Thioredoxin domain containing 9 L homeolog isoform X1 (txndc9.L), Xenopus laevis

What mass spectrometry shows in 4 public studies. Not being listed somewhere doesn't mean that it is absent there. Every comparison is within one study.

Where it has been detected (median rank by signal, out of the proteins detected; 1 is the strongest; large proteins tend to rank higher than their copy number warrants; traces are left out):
* oocytes — no. 470 of 5100 (1 study)
* animal cap blastomeres — no. 370 of 740 (1 study)

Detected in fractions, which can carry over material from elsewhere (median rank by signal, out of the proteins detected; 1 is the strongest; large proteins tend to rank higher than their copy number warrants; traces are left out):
* egg extract, sucrose gradient fraction — no. 220 of 2000 (1 study)

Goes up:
* dexamethasone (24 h) vs not induced [Xenopus laevis A6-MCI kidney epithelial cells (inducible Multicilin)]: 2.1× (n=3)
* dexamethasone (48 h) vs not induced [Xenopus laevis A6-MCI kidney epithelial cells (inducible Multicilin)]: 2.7× (n=3)
* dexamethasone (72 h) vs not induced [Xenopus laevis A6-MCI kidney epithelial cells (inducible Multicilin)]: 2.2× (n=3)